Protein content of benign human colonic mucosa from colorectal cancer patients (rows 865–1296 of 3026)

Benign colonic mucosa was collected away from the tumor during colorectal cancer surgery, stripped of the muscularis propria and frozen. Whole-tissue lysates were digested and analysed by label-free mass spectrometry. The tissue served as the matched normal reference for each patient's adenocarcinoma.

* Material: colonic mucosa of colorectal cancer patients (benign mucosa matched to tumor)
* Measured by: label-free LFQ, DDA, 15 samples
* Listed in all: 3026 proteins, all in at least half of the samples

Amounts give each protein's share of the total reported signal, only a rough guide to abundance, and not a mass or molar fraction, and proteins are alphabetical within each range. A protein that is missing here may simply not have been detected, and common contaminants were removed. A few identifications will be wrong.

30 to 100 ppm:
* ABCD3, ATP-binding cassette sub-family D member 3
* ABCE1, ATP-binding cassette sub-family E member 1
* ABHD10, Palmitoyl-protein thioesterase ABHD10, mitochondrial
* ABRACL, Costars family protein ABRACL
* ACADSB, Short/branched chain specific acyl-CoA dehydrogenase, mitochondrial
* ACSF2, Medium-chain acyl-CoA ligase ACSF2, mitochondrial
* ACSS2, Acetyl-coenzyme A synthetase, cytoplasmic
* ACY1, Aminoacylase-1
* ADK, Adenosine kinase
* AFM, Afamin
* AGL, Glycogen debranching enzyme
* AGR3, Anterior gradient protein 3
* AHSA1, Activator of 90 kDa heat shock protein ATPase homolog 1
* AKAP1, A-kinase anchor protein 1, mitochondrial
* AKR7A2, Aflatoxin B1 aldehyde reductase member 2
* AKR7A3, Aldo-keto reductase family 7 member A3
* ALAD, Delta-aminolevulinic acid dehydratase
* ALDOC, Fructose-bisphosphate aldolase C
* AMBP, Protein AMBP
* ANK1, Ankyrin-1
* ANXA7, Annexin A7
* AOC1, Diamine oxidase [copper-containing]
* AP1G1, AP-1 complex subunit gamma-1
* API5, Apoptosis inhibitor 5
* APMAP, Adipocyte plasma membrane-associated protein
* APOBR, Apolipoprotein B receptor
* ARF4, ADP-ribosylation factor 4
* ARFIP1, Arfaptin-1
* ARL1, ADP-ribosylation factor-like protein 1
* ARL6IP5, PRA1 family protein 3
* ARPC4, Actin-related protein 2/3 complex subunit 4
* ASL, Argininosuccinate lyase
* ATP2B4, Plasma membrane calcium-transporting ATPase 4
* ATP5MF, ATP synthase F(0) complex subunit f, mitochondrial
* ATP5MG, ATP synthase F(0) complex subunit g, mitochondrial
* ATP6V1E1, V-type proton ATPase subunit E 1
* B4DSI9, cDNA FLJ56483, highly similar to Eukaryotic translation initiation factor 4 gamma 1
* B4DUZ6, Calcium-activated chloride channel regulator 1
* B4E2F9, cDNA FLJ57038, highly similar to Filamin-A
* B7Z9B7, cDNA FLJ54732, moderately similar to Sorbin and SH3 domain-containing protein 1
* BCAT2, Branched-chain-amino-acid aminotransferase, mitochondrial
* BDH1, D-beta-hydroxybutyrate dehydrogenase, mitochondrial
* BLVRA, Biliverdin reductase A
* BSG, Basigin
* C1S, Complement C1s subcomponent
* C4BPA, C4b-binding protein alpha chain
* C5, Complement C5
* CACYBP, Calcyclin-binding protein
* CAD, Multifunctional protein CAD
* CAMK2G, Calcium/calmodulin-dependent protein kinase type II subunit gamma
* CASP1, Caspase-1
* CAVIN3, Caveolae-associated protein 3
* CBX3, Chromobox protein homolog 3
* CCAR2, Cell cycle and apoptosis regulator protein 2
* CD2AP, CD2-associated protein
* CD81, CD81 antigen
* CDC37, Hsp90 co-chaperone Cdc37
* CHCHD3, MICOS complex subunit MIC19
* CLINT1, Clathrin interactor 1
* CLTA, Clathrin light chain A
* CLTB, Clathrin light chain B
* CMAS, N-acylneuraminate cytidylyltransferase
* CNN2, Calponin-2
* CNP, 2',3'-cyclic-nucleotide 3'-phosphodiesterase
* COL15A1, Collagen alpha-1(XV) chain
* COL1A1
* COL1A2, Collagen alpha-2(I) chain
* CORO7, Coronin-7
* COX6C, Cytochrome c oxidase subunit 6C
* CPA3, Mast cell carboxypeptidase A
* CPNE1, Copine-1
* CPNE3, Copine-3
* CPPED1, Serine/threonine-protein phosphatase CPPED1
* CRIP1, Cysteine-rich protein 1
* CRYL1, Lambda-crystallin homolog
* CTPS1, CTP synthase 1
* CTSL, Procathepsin L
* CTSZ, Cathepsin Z
* CTTN, Src substrate cortactin
* CYFIP1, Cytoplasmic FMR1-interacting protein 1
* DAZAP1, DAZ-associated protein 1
* DBNL, Drebrin-like protein
* DDB1, DNA damage-binding protein 1
* DDX5, Probable ATP-dependent RNA helicase DDX5
* DDX6, Probable ATP-dependent RNA helicase DDX6
* DEFA3/DEFA1, Neutrophil defensin 3
* DHRS7, Dehydrogenase/reductase SDR family member 7
* DHX15, ATP-dependent RNA helicase DHX15
* DIABLO, Diablo IAP-binding mitochondrial protein
* DNAJC8, DnaJ homolog subfamily C member 8
* DNPH1, 5-hydroxymethyl-dUMP N-hydrolase
* DPY30, Protein dpy-30 homolog
* DYNC1I2, Cytoplasmic dynein 1 intermediate chain 2
* DYNC1LI2, Cytoplasmic dynein 1 light intermediate chain 2
* ECHDC1, Ethylmalonyl-CoA decarboxylase
* EFHD2, EF-hand domain-containing protein D2
* EHD4, EH domain-containing protein 4
* EIF1, Eukaryotic translation initiation factor 1
* EIF2S1, Eukaryotic translation initiation factor 2 subunit 1
* EIF2S3/EIF2S3B, Eukaryotic translation initiation factor 2 subunit 3
* EIF3C/EIF3CL, Eukaryotic translation initiation factor 3 subunit C
* EIF3F, Eukaryotic translation initiation factor 3 subunit F
* EIF3I, Eukaryotic translation initiation factor 3 subunit I
* EIF3L, Eukaryotic translation initiation factor 3 subunit L
* EIF3M, Eukaryotic translation initiation factor 3 subunit M
* EIF4A2, Eukaryotic initiation factor 4A-II
* EIF4A3, Eukaryotic initiation factor 4A-III
* EIF4B, Eukaryotic translation initiation factor 4B
* ELOB, Elongin-B
* EML2, Echinoderm microtubule-associated protein-like 2
* EML4, Echinoderm microtubule-associated protein-like 4
* EPX, Eosinophil peroxidase
* ERLIN2, Erlin-2
* ERO1A, ERO1-like protein alpha
* ESRP1, Epithelial splicing regulatory protein 1
* ETF1, Eukaryotic peptide chain release factor subunit 1
* ETFDH, Electron transfer flavoprotein-ubiquinone oxidoreductase, mitochondrial
* FABP4, Fatty acid-binding protein, adipocyte
* FAH, Fumarylacetoacetase
* FAHD1, Oxaloacetate tautomerase FAHD1, mitochondrial
* FAM3D, Protein FAM3D
* FARSB, Phenylalanine--tRNA ligase beta subunit
* FERMT3, Fermitin family homolog 3
* FHL2, Four and a half LIM domains protein 2
* FIS1, Mitochondrial fission 1 protein
* FKBP2, Peptidyl-prolyl cis-trans isomerase FKBP2
* FLII, Protein flightless-1 homolog
* FSCN1, Fascin
* FUBP1, Far upstream element-binding protein 1
* FXR1, RNA-binding protein FXR1
* G6PD, Glucose-6-phosphate 1-dehydrogenase
* GAA, Lysosomal alpha-glucosidase
* GALK1, Galactokinase
* GALNT3, Polypeptide N-acetylgalactosaminyltransferase 3
* GBE1, 1,4-alpha-glucan-branching enzyme
* GCG, Pro-glucagon
* GCLM, Glutamate--cysteine ligase regulatory subunit
* GET3, ATPase GET3
* GFUS, GDP-L-fucose synthase
* GGCT, Gamma-glutamylcyclotransferase
* GLB1, Beta-galactosidase
* GLG1, Golgi apparatus protein 1
* GLRX, Glutaredoxin-1
* GLRX3, Glutaredoxin-3
* GMFB, Glia maturation factor beta
* GMPPB, Mannose-1-phosphate guanylyltransferase catalytic subunit beta
* GNA11, Guanine nucleotide-binding protein subunit alpha-11
* GORASP2, Golgi reassembly-stacking protein 2
* GPX1, Glutathione peroxidase 1
* GRB2, Growth factor receptor-bound protein 2
* GSPT1/GSPT2, Eukaryotic peptide chain release factor GTP-binding subunit ERF3A
* GSTK1, Glutathione S-transferase kappa 1
* GSTM1, Glutathione S-transferase Mu 1
* GSTM2, Glutathione S-transferase Mu 2
* GYG1, Glycogenin-1
* H3-7, Histone H3-7
* HARS1, Histidine--tRNA ligase, cytoplasmic
* HDHD2, Haloacid dehalogenase-like hydrolase domain-containing protein 2
* HDHD3
* HDHD5, Haloacid dehalogenase-like hydrolase domain-containing 5
* HEBP2, Heme-binding protein 2
* HEL-214, Epididymis luminal protein 214
* HEL-S-51, Vitamin D-binding protein
* HEL-S-95n, Sorbitol dehydrogenase
* HINT2, Adenosine 5'-monophosphoramidase HINT2
* HLA-B, HLA class I histocompatibility antigen, B alpha chain
* HLA-DRA, HLA class II histocompatibility antigen, DR alpha chain
* HMGB2, High mobility group protein B2
* HMGCL, Hydroxymethylglutaryl-CoA lyase, mitochondrial
* HNMT, Histamine N-methyltransferase
* HNRNPA0, Heterogeneous nuclear ribonucleoprotein A0
* HNRNPH2, Heterogeneous nuclear ribonucleoprotein H2
* HNRNPH3, Heterogeneous nuclear ribonucleoprotein H3
* HNRNPUL1, Heterogeneous nuclear ribonucleoprotein U-like protein 1
* HP1BP3, Heterochromatin protein 1-binding protein 3
* HPRT1, Hypoxanthine-guanine phosphoribosyltransferase
* HSD17B11, Estradiol 17-beta-dehydrogenase 11
* HSD17B12, Very-long-chain 3-oxoacyl-CoA reductase
* HSP90AB2P, Putative heat shock protein HSP 90-beta 2
* HSPH1, Heat shock protein 105 kDa
* IAH1, Isoamyl acetate-hydrolyzing esterase 1 homolog
* IARS1, Isoleucine--tRNA ligase, cytoplasmic
* IDH3B, Isocitrate dehydrogenase [NAD] subunit beta, mitochondrial
* IGHV, Ig kappa chain V-III region B6
* IGKV1D-39/IGKV1-39, Immunoglobulin kappa variable 1D-39
* ILVBL, 2-hydroxyacyl-CoA lyase 2
* IMPA1, Inositol monophosphatase 1
* IMPDH2, Inosine-5'-monophosphate dehydrogenase 2
* INF2, Inverted formin-2
* INPP1, Inositol polyphosphate 1-phosphatase
* IPO7, Importin-7
* ITGA1, Integrin alpha-1
* ITGA5, Integrin alpha-5
* ITGA6, Integrin alpha-6
* IVD, Isovaleryl-CoA dehydrogenase, mitochondrial
* JCHAIN, Immunoglobulin J chain
* KIF13B, Kinesin-like protein KIF13B
* KPNA3, Importin subunit alpha-4
* KPNA4, Importin subunit alpha-3
* LAMP1, Lysosome-associated membrane glycoprotein 1
* LANCL1, Glutathione S-transferase LANCL1
* LARS1, Leucine--tRNA ligase, cytoplasmic
* LDHD, Probable D-lactate dehydrogenase, mitochondrial
* LHPP, Phospholysine phosphohistidine inorganic pyrophosphate phosphatase
* LLGL2, LLGL scribble cell polarity complex component 2
* LMAN1, Protein ERGIC-53
* LMAN2, Vesicular integral-membrane protein VIP36
* LRBA, Lipopolysaccharide-responsive and beige-like anchor protein
* LRP1, Prolow-density lipoprotein receptor-related protein 1
* LRRC47, Leucine-rich repeat-containing protein 47
* LSM7, U6 snRNA-associated Sm-like protein LSm7
* LTB4DH
* LTF, Lactotransferrin
* LYPLA2, Acyl-protein thioesterase 2
* MAOB, Amine oxidase [flavin-containing] B
* MAP2K1, Dual specificity mitogen-activated protein kinase kinase 1
* MAPK3, Mitogen-activated protein kinase 3
* MARCKS, Myristoylated alanine-rich C-kinase substrate
* MAT2B, Methionine adenosyltransferase 2 subunit beta
* MCAM, Cell surface glycoprotein MUC18
* MCCC1, Methylcrotonoyl-CoA carboxylase subunit alpha, mitochondrial
* MCCC2, Methylcrotonoyl-CoA carboxylase beta chain, mitochondrial
* MISP, Mitotic interactor and substrate of PLK1
* MLEC, Malectin
* MOGS, Mannosyl-oligosaccharide glucosidase
* MTCH2, Mitochondrial carrier homolog 2
* MTX2, Metaxin-2
* MYH10, Myosin-10
* NACA, Nascent polypeptide-associated complex subunit alpha, muscle-specific form
* NAGK, N-acetyl-D-glucosamine kinase
* NAP1L4, Nucleosome assembly protein 1-like 4
* NAPA, Alpha-soluble NSF attachment protein
* NARS1, Asparagine--tRNA ligase, cytoplasmic
* NASP, Nuclear autoantigenic sperm protein
* NAXE, NAD(P)H-hydrate epimerase
* NCKAP1, Nck-associated protein 1
* NDUFA8, NADH dehydrogenase [ubiquinone] 1 alpha subcomplex subunit 8
* NDUFS2, NADH dehydrogenase [ubiquinone] iron-sulfur protein 2, mitochondrial
* NDUFV2, NADH dehydrogenase [ubiquinone] flavoprotein 2, mitochondrial
* NHERF1, Na(+)/H(+) exchange regulatory cofactor NHE-RF1
* NIPSNAP2, Protein NipSnap homolog 2
* NIT1, Deaminated glutathione amidase
* NIT2, Omega-amidase NIT2
* NSFL1C, NSFL1 cofactor
* NT5C, 5'(3')-deoxyribonucleotidase, cytosolic type
* NUCB1, Nucleobindin-1
* OPA1, Dynamin-like GTPase OPA1, mitochondrial
* OSTF1, Osteoclast-stimulating factor 1
* OTUB1, Ubiquitin thioesterase OTUB1
* P0DOX7, Immunoglobulin kappa light chain
* PACSIN2, Protein kinase C and casein kinase substrate in neurons protein 2
* PAFAH1B1, Platelet-activating factor acetylhydrolase IB subunit beta
* PAFAH1B3, Platelet-activating factor acetylhydrolase IB subunit alpha1
* PAK2, Serine/threonine-protein kinase PAK 2
* PARP4, Protein mono-ADP-ribosyltransferase PARP4
* PBLD, Phenazine biosynthesis-like domain-containing protein
* PCCA, Propionyl-CoA carboxylase alpha chain, mitochondrial
* PCNA, Proliferating cell nuclear antigen
* PCYOX1, Prenylcysteine oxidase 1
* PDCD6, Programmed cell death protein 6
* PDHA1, Pyruvate dehydrogenase E1 component subunit alpha, somatic form, mitochondrial
* PDLIM4, PDZ and LIM domain protein 4
* PEPD, Xaa-Pro dipeptidase
* PFAS, Phosphoribosylformylglycinamidine synthase
* PFKM, ATP-dependent 6-phosphofructokinase, muscle type
* PGLYRP2, N-acetylmuramoyl-L-alanine amidase
* PGRMC1, Membrane-associated progesterone receptor component 1
* PHGDH, D-3-phosphoglycerate dehydrogenase
* PICALM, Phosphatidylinositol-binding clathrin assembly protein
* PITRM1, Presequence protease, mitochondrial
* PKP3, Plakophilin-3
* POR, NADPH--cytochrome P450 reductase
* PPP1CA, Serine/threonine-protein phosphatase PP1-alpha catalytic subunit
* PPP1R14A, Protein phosphatase 1 regulatory subunit 14A
* PRG2, Bone marrow proteoglycan
* PRKACB, cAMP-dependent protein kinase catalytic subunit beta
* PRKAR1A, cAMP-dependent protein kinase type I-alpha regulatory subunit
* PRMT5, Protein arginine N-methyltransferase 5
* PRPF8, Pre-mRNA-processing-splicing factor 8
* PRPS2, Ribose-phosphate pyrophosphokinase 2
* PRRC1, Protein PRRC1
* PSMA3, Proteasome subunit alpha type-3
* PSMA6, Proteasome subunit alpha type-6
* PSMB3, Proteasome subunit beta type-3
* PSMB4, Proteasome subunit beta type-4
* PSMB6, Proteasome subunit beta type-6
* PSMB7, Proteasome subunit beta type-7
* PSMB8, Proteasome subunit beta type-8
* PSMC1, 26S proteasome regulatory subunit 4
* PSMC2, 26S proteasome regulatory subunit 7
* PSMC3, 26S proteasome regulatory subunit 6A
* PSMD11, 26S proteasome non-ATPase regulatory subunit 11
* PSMD13, 26S proteasome non-ATPase regulatory subunit 13
* PSMD14, 26S proteasome non-ATPase regulatory subunit 14
* PSMD3, 26S proteasome non-ATPase regulatory subunit 3
* PSMD5, 26S proteasome non-ATPase regulatory subunit 5
* PSMD6, 26S proteasome non-ATPase regulatory subunit 6
* PSMD7, 26S proteasome non-ATPase regulatory subunit 7
* PTGES2, Prostaglandin E synthase 2
* PTPA, Serine/threonine-protein phosphatase 2A activator
* PTPN6, Tyrosine-protein phosphatase non-receptor type 6
* PUDP, Pseudouridine-5'-phosphatase
* PUF60, Poly(U)-binding-splicing factor PUF60
* PXN, Paxillin
* PYGL, Glycogen phosphorylase, liver form
* Q5D1D5, Guanylate binding protein 1
* Q9NXW1, Translationally-controlled tumor protein
* RAB14, Ras-related protein Rab-14
* RAB2A, Ras-related protein Rab-2A
* RAB5C, Ras-related protein Rab-5C
* RAB6A, Ras-related protein Rab-6A
* RAB8A, Ras-related protein Rab-8A
* RAC1/RAC3, Ras-related C3 botulinum toxin substrate 1
* RANBP1, Ran-specific GTPase-activating protein
* RBBP7, Histone-binding protein RBBP7
* RBM14, RNA-binding protein 14
* RBM3, RNA-binding protein 3
* RBM47, RNA-binding protein 47
* RBP4, Retinol-binding protein 4
* RCC2, Protein RCC2
* RCN1, Reticulocalbin-1
* RNASE3, Eosinophil cationic protein
* RPL10A, Large ribosomal subunit protein uL1
* RPL11, Large ribosomal subunit protein uL5
* RPL14, Large ribosomal subunit protein eL14
* RPL17, Large ribosomal subunit protein uL22
* RPL19, Large ribosomal subunit protein eL19
* RPL22, Large ribosomal subunit protein eL22
* RPL23, Large ribosomal subunit protein uL14
* RPL23A, Large ribosomal subunit protein uL23
* RPL3, Large ribosomal subunit protein uL3
* RPL30, Large ribosomal subunit protein eL30
* RPL32, Large ribosomal subunit protein eL32
* RPL5, Large ribosomal subunit protein uL18
* RPS15, 40S ribosomal protein S15
* RPS15A, Small ribosomal subunit protein uS8
* RPS16, Small ribosomal subunit protein uS9
* RPS18, Small ribosomal subunit protein uS13
* RPS2, Small ribosomal subunit protein uS5
* RPS20, Small ribosomal subunit protein uS10
* RPS25, Small ribosomal subunit protein eS25
* RPS6, Small ribosomal subunit protein eS6
* RPS6KA1, Ribosomal protein S6 kinase alpha-1
* RPS8, Small ribosomal subunit protein eS8
* RRAS, Ras-related protein R-Ras
* RUVBL1, RuvB-like 1
* S100A16, Protein S100-A16
* S100A9, Protein S100-A9
* S100B, Protein S100-B
* SAR1B, Small COPII coat GTPase SAR1B
* SBDS, Ribosome maturation protein SBDS
* SCARB2, Lysosome membrane protein 2
* SCCPDH, Saccharopine dehydrogenase-like oxidoreductase
* SCFD1, Sec1 family domain-containing protein 1
* SCIN, Scinderin
* SDHB, Succinate dehydrogenase [ubiquinone] iron-sulfur subunit, mitochondrial
* SEC13, Protein SEC13 homolog
* SEC23B, Protein transport protein Sec23B
* SEPTIN10, Septin-10
* SERBP1, SERPINE1 mRNA-binding protein 1
* SERPINF2, Alpha-2-antiplasmin
* SF3A1, Splicing factor 3A subunit 1
* SF3B2, Splicing factor 3B subunit 2
* SF3B3, Splicing factor 3B subunit 3
* SHMT2, Serine hydroxymethyltransferase, mitochondrial
* SKP1, S-phase kinase-associated protein 1
* SLC12A2, Solute carrier family 12 member 2
* SLC25A1, Tricarboxylate transport protein, mitochondrial
* SLC25A11, Mitochondrial 2-oxoglutarate/malate carrier protein
* SLC25A13, Electrogenic aspartate/glutamate antiporter SLC25A13, mitochondrial
* SLC26A2, Sulfate transporter
* SMS, Spermine synthase
* SNRPD1, Small nuclear ribonucleoprotein Sm D1
* SNX2, Sorting nexin-2
* SPTA1, Spectrin alpha chain, erythrocytic 1
* SPTB, Spectrin beta chain, erythrocytic
* SRSF7, Serine/arginine-rich splicing factor 7
* SSBP1, Single-stranded DNA-binding protein, mitochondrial
* SSR4, Translocon-associated protein subunit delta
* ST13/ST13P5/ST13P4, Hsc70-interacting protein
* STAT1, Signal transducer and activator of transcription 1-alpha/beta
* STK24, Serine/threonine-protein kinase 24
* STRAP, Serine-threonine kinase receptor-associated protein
* STX7, Syntaxin-7
* SULT1A1, Sulfotransferase 1A1
* SURF4, Surfeit locus protein 4
* SVIL, Supervillin
* TBCA, Tubulin-specific chaperone A
* TKFC, Triokinase/FMN cyclase
* TLN2, Talin-2
* TM9SF2, Transmembrane 9 superfamily member 2
* TM9SF3, Transmembrane 9 superfamily member 3
* TMED10, Transmembrane emp24 domain-containing protein 10
* TMOD1, Tropomodulin-1
* TMPO, Lamina-associated polypeptide 2, isoform alpha
* TNKS1BP1, 182 kDa tankyrase-1-binding protein
* TNPO1, Transportin-1
* TOMM40, Mitochondrial import receptor subunit TOM40 homolog
* TOMM70, Mitochondrial import receptor subunit TOM70
* TPD52L2, Tumor protein D54
* TPP2, Tripeptidyl-peptidase 2
* TPPP3, Tubulin polymerization-promoting protein family member 3
* TPR, Nucleoprotein TPR
* TRA2B, Transformer-2 protein homolog beta
* TRAP1, Heat shock protein 75 kDa, mitochondrial
* TSN, Translin
* TSPO, Translocator protein
* TSTD1, Thiosulfate:glutathione sulfurtransferase
* TTLL12, Tubulin--tyrosine ligase-like protein 12
* TUBB3, Tubulin beta-3 chain
* TUBB4A, Tubulin beta-4A chain
* TWF2, Twinfilin-2
* TXNDC17, Thioredoxin domain-containing protein 17
* TXNRD1, Thioredoxin reductase 1, cytoplasmic
* U2AF2, Splicing factor U2AF 65 kDa subunit
* UBA6, Ubiquitin-like modifier-activating enzyme 6
* UBE2I, SUMO-conjugating enzyme UBC9
* UBE2V1, Ubiquitin-conjugating enzyme E2 variant 1
* UBR3, E3 ubiquitin-protein ligase UBR3
* UFL1, E3 UFM1-protein ligase 1
* UFM1, Ubiquitin-fold modifier 1
* UPF1, Regulator of nonsense transcripts 1
* UQCRB, Cytochrome b-c1 complex subunit 7
* UQCRH, Cytochrome b-c1 complex subunit 6, mitochondrial
* USP9X, Ubiquitin carboxyl-terminal hydrolase 9X
* VAPA, Vesicle-associated membrane protein-associated protein A
* VCAN, Versican core protein
* VPS26A, Vacuolar protein sorting-associated protein 26A
* VPS29, Vacuolar protein sorting-associated protein 29
* VPS4B, Vacuolar protein sorting-associated protein 4B
* VWA5A, von Willebrand factor A domain-containing protein 5A
* VWF, von Willebrand factor